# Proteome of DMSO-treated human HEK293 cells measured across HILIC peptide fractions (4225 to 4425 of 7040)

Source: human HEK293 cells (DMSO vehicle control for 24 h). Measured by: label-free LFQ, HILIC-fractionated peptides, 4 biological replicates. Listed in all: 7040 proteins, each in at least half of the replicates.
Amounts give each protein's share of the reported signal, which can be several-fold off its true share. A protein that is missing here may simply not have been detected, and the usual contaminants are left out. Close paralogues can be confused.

4225. E3 ubiquitin-protein ligase RNF114 (RNF114) | 20 ppm
4226. Serine/threonine-protein kinase MARK1 (MARK1) | 20 ppm
4227. Structural maintenance of chromosomes protein 6 (SMC6) | 20 ppm
4228. Synergin gamma (SYNRG) | 20 ppm
4229. Transcription factor AP-4 (TFAP4) | 20 ppm, detected in 3 of 4
4230. Serine/threonine-protein kinase WNK3 (WNK3) | 20 ppm, detected in 2 of 4
4231. Gigaxonin (GAN) | 20 ppm
4232. Centrosomal protein of 55 kDa (CEP55) | 20 ppm
4233. Uncharacterized protein C1orf50 (C1orf50) | 20 ppm, detected in 3 of 4
4234. E3 SUMO-protein ligase NSE2 (NSMCE2) | 19 ppm
4235. Rab proteins geranylgeranyltransferase component A 2 (CHML) | 19 ppm, detected in 3 of 4
4236. G2/mitotic-specific cyclin-B2 (CCNB2) | 19 ppm
4237. Insulin-like growth factor 1 receptor (IGF1R) | 19 ppm
4238. RNA polymerase I-specific transcription initiation factor RRN3 (RRN3) | 19 ppm
4239. tRNA (guanine(6)-N(2))-methyltransferase THUMP3 (THUMPD3) | 19 ppm
4240. Rho GTPase-activating protein 35 (ARHGAP35) | 19 ppm
4241. Transmembrane and ubiquitin-like domain-containing protein 2 (TMUB2) | 19 ppm
4242. Nicotinate phosphoribosyltransferase (NAPRT) | 19 ppm, detected in 3 of 4
4243. RING-type E3 ubiquitin-protein ligase PPIL2 (PPIL2) | 19 ppm
4244. RING finger protein unkempt homolog (UNK) | 19 ppm
4245. HAUS augmin-like complex subunit 7 (HAUS7) | 19 ppm, detected in 3 of 4
4246. Atlastin-2 (ATL2) | 19 ppm
4247. Alpha-tubulin N-acetyltransferase 1 (ATAT1) | 19 ppm
4248. 2-(3-amino-3-carboxypropyl)histidine synthase subunit 2 (DPH2) | 19 ppm
4249. E3 ubiquitin-protein ligase Midline-1 (MID1) | 19 ppm
4250. Protein O-glucosyltransferase 1 (POGLUT1) | 19 ppm
4251. Putative RNA polymerase II subunit B1 CTD phosphatase RPAP2 (RPAP2) | 19 ppm
4252. Mitochondrial inner membrane protein Mpv17 (MPV17) | 19 ppm, detected in 3 of 4
4253. Rab proteins geranylgeranyltransferase component A 1 (CHM) | 19 ppm
4254. Ras-related protein Rab-34 (RAB34) | 19 ppm
4255. Eukaryotic translation initiation factor 4E-binding protein 1 (EIF4EBP1) | 19 ppm
4256. cAMP-dependent protein kinase type II-beta regulatory subunit (PRKAR2B) | 19 ppm
4257. Probable E3 ubiquitin-protein ligase HECTD4 (HECTD4) | 19 ppm
4258. Protein LRATD2 (LRATD2) | 19 ppm
4259. Transcription factor Jun (JUN) | 19 ppm
4260. Endoplasmic reticulum aminopeptidase 1 (ERAP1) | 19 ppm
4261. COMM domain-containing protein 4 (COMMD4) | 19 ppm, detected in 3 of 4
4262. Scm-like with four MBT domains protein 1 (SFMBT1) | 19 ppm, detected in 3 of 4
4263. Solute carrier family 12 member 9 (SLC12A9) | 19 ppm, detected in 3 of 4
4264. Sorting nexin-17 (SNX17) | 19 ppm
4265. Saccharopine dehydrogenase-like oxidoreductase (SCCPDH) | 19 ppm
4266. Protein phosphatase EYA3 (EYA3) | 19 ppm
4267. Nuclear factor NF-kappa-B p100 subunit (NFKB2) | 19 ppm
4268. Rab GTPase-binding effector protein 2 (RABEP2) | 19 ppm
4269. Polycomb group RING finger protein 6 (PCGF6) | 19 ppm
4270. Atlastin-3 (ATL3) | 19 ppm
4271. Peroxisomal biogenesis factor 3 (PEX3) | 19 ppm
4272. Huntingtin-interacting protein 1 (HIP1) | 19 ppm
4273. RAF proto-oncogene serine/threonine-protein kinase (RAF1) | 19 ppm
4274. Vacuolar protein sorting-associated protein 33A (VPS33A) | 19 ppm
4275. Bromodomain-containing protein 3 (BRD3) | 19 ppm
4276. Mitochondrial mRNA pseudouridine synthase RPUSD3 (RPUSD3) | 19 ppm
4277. DNA-binding protein REPIN1 (REPIN1) | 19 ppm
4278. EF-hand domain-containing protein D1 (EFHD1) | 19 ppm
4279. Methanethiol oxidase (SELENBP1) | 19 ppm
4280. UDP-N-acetylglucosamine transferase subunit ALG13 (ALG13) | 19 ppm
4281. Plakophilin-4 (PKP4) | 19 ppm
4282. Bridge-like lipid transfer protein family member 3B (BLTP3B) | 19 ppm, detected in 3 of 4
4283. Protein Niban 1 (NIBAN1) | 19 ppm
4284. Type-1 angiotensin II receptor-associated protein (AGTRAP) | 19 ppm
4285. MOB-like protein phocein (MOB4) | 19 ppm
4286. Lysosomal acid phosphatase (ACP2) | 19 ppm
4287. Vacuolar protein sorting-associated protein 18 homolog (VPS18) | 19 ppm
4288. Tyrosine-protein phosphatase non-receptor type 13 (PTPN13) | 19 ppm
4289. Protein sel-1 homolog 1 (SEL1L) | 19 ppm
4290. Transmembrane protein 126A (TMEM126A) | 19 ppm
4291. Protein CIP2A (CIP2A) | 19 ppm
4292. Arfaptin-2 (ARFIP2) | 19 ppm
4293. SAGA-associated factor 29 (SGF29) | 19 ppm
4294. Zinc finger protein 724 (ZNF724) | 19 ppm
4295. Prostate tumor-overexpressed gene 1 protein (PTOV1) | 19 ppm
4296. Zinc finger MIZ domain-containing protein 1 (ZMIZ1) | 19 ppm
4297. AP-1 complex subunit sigma-1A (AP1S1) | 19 ppm
4298. H(+)/Cl(-) exchange transporter 3 (CLCN3) | 19 ppm
4299. Ethanolamine-phosphate cytidylyltransferase (PCYT2) | 19 ppm
4300. Thyroid receptor-interacting protein 11 (TRIP11) | 19 ppm
4301. MAGUK p55 subfamily member 2 (MPP2) | 19 ppm
4302. Brefeldin A-inhibited guanine nucleotide-exchange protein 2 (ARFGEF2) | 19 ppm
4303. Calcium uniporter regulatory subunit MCUb, mitochondrial (MCUB) | 19 ppm, detected in 3 of 4
4304. E3 ubiquitin-protein ligase TRIM65 (TRIM65) | 19 ppm
4305. StAR-related lipid transfer protein 7, mitochondrial (STARD7) | 19 ppm
4306. Nonsense-mediated mRNA decay factor SMG8 (SMG8) | 19 ppm
4307. mRNA export factor GLE1 (GLE1) | 19 ppm
4308. Transmembrane protein 230 (TMEM230) | 19 ppm
4309. ATPase family gene 2 protein homolog B (AFG2B) | 19 ppm
4310. Ubiquitin carboxyl-terminal hydrolase 8 (USP8) | 19 ppm
4311. OCIA domain-containing protein 2 (OCIAD2) | 19 ppm
4312. Intraflagellar transport protein 25 homolog (IFT25) | 19 ppm
4313. Poly(ADP-ribose) glycohydrolase (PARG) | 19 ppm
4314. Deubiquitinating protein VCPIP1 (VCPIP1) | 19 ppm
4315. Mitochondrial import inner membrane translocase subunit Tim17-B (TIMM17B) | 19 ppm
4316. F-box only protein 11 (FBXO11) | 19 ppm
4317. Propionyl-CoA carboxylase beta chain, mitochondrial (PCCB) | 19 ppm
4318. Disks large-associated protein 5 (DLGAP5) | 19 ppm
4319. Peptidyl-prolyl cis-trans isomerase FKBP9 (FKBP9) | 19 ppm
4320. Cell surface glycoprotein MUC18 (MCAM) | 19 ppm
4321. General transcription factor IIH subunit 1 (GTF2H1) | 19 ppm
4322. Mediator of RNA polymerase II transcription subunit 19 (MED19) | 19 ppm
4323. E3 ubiquitin-protein ligase LRSAM1 (LRSAM1) | 19 ppm
4324. Tyrosine-protein phosphatase non-receptor type 12 (PTPN12) | 19 ppm
4325. Protein O-linked-mannose beta-1,4-N-acetylglucosaminyltransferase 2 (POMGNT2) | 19 ppm, detected in 3 of 4
4326. HMG domain-containing protein 4 (HMGXB4) | 19 ppm
4327. CREB-regulated transcription coactivator 3 (CRTC3) | 19 ppm
4328. mRNA decay activator protein ZFP36L2 (ZFP36L2) | 19 ppm
4329. Mitochondrial enolase superfamily member 1 (ENOSF1) | 19 ppm, detected in 2 of 4
4330. Integrin alpha-5 (ITGA5) | 19 ppm
4331. AN1-type zinc finger protein 1 (ZFAND1) | 19 ppm
4332. Ubiquitin-conjugating enzyme E2 Q1 (UBE2Q1) | 19 ppm
4333. F-box only protein 3 (FBXO3) | 19 ppm
4334. Cystatin-C (CST3) | 19 ppm, detected in 3 of 4
4335. Intersectin-1 (ITSN1) | 19 ppm
4336. StAR-related lipid transfer protein 3 (STARD3) | 19 ppm
4337. Glutamine and serine-rich protein 1 (QSER1) | 19 ppm
4338. BTB/POZ domain-containing protein KCTD3 (KCTD3) | 19 ppm
4339. Unconventional myosin-Ie (MYO1E) | 19 ppm
4340. Cytochrome c oxidase copper chaperone (COX17) | 19 ppm, detected in 2 of 4
4341. Calmodulin-regulated spectrin-associated protein 2 (CAMSAP2) | 18 ppm
4342. Complex I assembly factor TMEM126B, mitochondrial (TMEM126B) | 18 ppm
4343. Lanosterol synthase (LSS) | 18 ppm
4344. Reactive oxygen species modulator 1 (ROMO1) | 18 ppm, detected in 3 of 4
4345. GRIP1-associated protein 1 (GRIPAP1) | 18 ppm
4346. SAC3 domain-containing protein 1 (SAC3D1) | 18 ppm
4347. TSC22 domain family protein 2 (TSC22D2) | 18 ppm
4348. DNA-directed RNA polymerase III subunit RPC6 (POLR3F) | 18 ppm
4349. SLIT-ROBO Rho GTPase-activating protein 2 (SRGAP2) | 18 ppm
4350. Mediator of RNA polymerase II transcription subunit 14 (MED14) | 18 ppm
4351. La-related protein 1B (LARP1B) | 18 ppm
4352. RNA guanine-N7 methyltransferase activating subunit (RAMAC) | 18 ppm, detected in 3 of 4
4353. Mediator of RNA polymerase II transcription subunit 17 (MED17) | 18 ppm, detected in 3 of 4
4354. Valine--tRNA ligase, mitochondrial (VARS2) | 18 ppm
4355. Tectonin beta-propeller repeat-containing protein 1 (TECPR1) | 18 ppm
4356. DNA-directed RNA polymerase II subunit RPB9 (POLR2I) | 18 ppm
4357. Vesicle transport protein SEC20 (BNIP1) | 18 ppm, detected in 3 of 4
4358. Mitogen-activated protein kinase kinase kinase 20 (MAP3K20) | 18 ppm
4359. RNA-binding protein 6 (RBM6) | 18 ppm
4360. Protein farnesyltransferase subunit beta (FNTB) | 18 ppm
4361. Protein phosphatase 1 regulatory subunit 12C (PPP1R12C) | 18 ppm
4362. Histone-lysine N-methyltransferase NSD3 (NSD3) | 18 ppm
4363. Apolipoprotein L2 (APOL2) | 18 ppm
4364. Steroid hormone receptor ERR1 (ESRRA) | 18 ppm, detected in 3 of 4
4365. Transmembrane protein 9B (TMEM9B) | 18 ppm
4366. Upstream stimulatory factor 1 (USF1) | 18 ppm, detected in 3 of 4
4367. Late secretory pathway protein AVL9 homolog (AVL9) | 18 ppm
4368. Tyrosyl-DNA phosphodiesterase 1 (TDP1) | 18 ppm
4369. DNA replication complex GINS protein PSF1 (GINS1) | 18 ppm
4370. DNA-binding protein inhibitor ID-4 (ID4) | 18 ppm, detected in 3 of 4
4371. Nuclear receptor subfamily 0 group B member 1 (NR0B1) | 18 ppm, detected in 3 of 4
4372. V-type proton ATPase subunit D (ATP6V1D) | 18 ppm
4373. Cleavage and polyadenylation specificity factor subunit 4 (CPSF4) | 18 ppm
4374. cGMP-dependent protein kinase 1 (PRKG1) | 18 ppm
4375. Protein CEBPZOS (CEBPZOS) | 18 ppm, detected in 3 of 4
4376. Secretory carrier-associated membrane protein 4 (SCAMP4) | 18 ppm, detected in 3 of 4
4377. Cell division cycle protein 20 homolog (CDC20) | 18 ppm
4378. Serine/threonine-protein kinase TAO3 (TAOK3) | 18 ppm
4379. HAUS augmin-like complex subunit 8 (HAUS8) | 18 ppm
4380. UPF0669 protein C6orf120 (C6orf120) | 18 ppm, detected in 3 of 4
4381. Transcription initiation factor IIE subunit beta (GTF2E2) | 18 ppm
4382. N-acylneuraminate cytidylyltransferase (CMAS) | 18 ppm
4383. Conserved oligomeric Golgi complex subunit 8 (COG8) | 18 ppm
4384. tRNA (32-2'-O)-methyltransferase regulator THADA (THADA) | 18 ppm
4385. Protein FRA10AC1 (FRA10AC1) | 18 ppm
4386. Integrator complex subunit 5 (INTS5) | 18 ppm
4387. Lysophospholipase D GDPD1 (GDPD1) | 18 ppm
4388. Syntaxin-binding protein 4 (STXBP4) | 18 ppm
4389. PIN2/TERF1-interacting telomerase inhibitor 1 (PINX1) | 18 ppm
4390. Ribonucleoside-diphosphate reductase subunit M2 B (RRM2B) | 18 ppm
4391. Integrator complex subunit 11 (INTS11) | 18 ppm
4392. Protein NDRG2 (NDRG2) | 18 ppm
4393. Signal peptidase complex subunit 1 (SPCS1) | 18 ppm, detected in 2 of 4
4394. Serine/threonine-protein kinase 38 (STK38) | 18 ppm
4395. tRNA (guanine(37)-N(1))-methyltransferase (TRMT5) | 18 ppm
4396. Exonuclease 3'-5' domain-containing protein 2 (EXD2) | 18 ppm
4397. Tight junction-associated protein 1 (TJAP1) | 18 ppm
4398. Integrin alpha-V (ITGAV) | 18 ppm
4399. Disco-interacting protein 2 homolog C (DIP2C) | 18 ppm
4400. WD repeat-containing protein 44 (WDR44) | 18 ppm
4401. Cytospin-B (SPECC1) | 18 ppm
4402. Distal membrane-arm assembly complex protein 2 (DMAC2) | 18 ppm, detected in 3 of 4
4403. Centrosomal protein of 85 kDa (CEP85) | 18 ppm
4404. Telomere length regulation protein TEL2 homolog (TELO2) | 18 ppm
4405. Tyrosine-protein kinase SYK (SYK) | 18 ppm
4406. UDP-glucose 4-epimerase (GALE) | 18 ppm
4407. Neurotrophin receptor-interacting factor homolog (ZNF274) | 18 ppm
4408. Zinc finger protein 234 (ZNF234) | 18 ppm, detected in 2 of 4
4409. Oxysterol-binding protein-related protein 6 (OSBPL6) | 18 ppm
4410. Vesicle transport protein USE1 (USE1) | 18 ppm, detected in 3 of 4
4411. Tetratricopeptide repeat protein 38 (TTC38) | 18 ppm
4412. Tax1-binding protein 3 (TAX1BP3) | 18 ppm, detected in 3 of 4
4413. 5'(3')-deoxyribonucleotidase, cytosolic type (NT5C) | 18 ppm
4414. Serine/threonine-protein kinase TAO2 (TAOK2) | 18 ppm
4415. Band 4.1-like protein 5 (EPB41L5) | 18 ppm
4416. Guanine nucleotide-binding protein-like 3-like protein (GNL3L) | 18 ppm
4417. Transcription termination factor 4, mitochondrial (MTERF4) | 18 ppm
4418. Melanoma-associated antigen D1 (MAGED1) | 18 ppm
4419. Protein mago nashi homolog (MAGOH) | 18 ppm, detected in 3 of 4
4420. Kelch-like protein 13 (KLHL13) | 18 ppm
4421. ADP-ribosylation factor-like protein 2 (ARL2) | 18 ppm
4422. Golgi-resident adenosine 3',5'-bisphosphate 3'-phosphatase (BPNT2) | 18 ppm
4423. Protein FAM107B (FAM107B) | 18 ppm
4424. Epidermal growth factor receptor kinase substrate 8-like protein 2 (EPS8L2) | 18 ppm, detected in 3 of 4
4425. Chromodomain-helicase-DNA-binding protein 1-like (CHD1L) | 18 ppm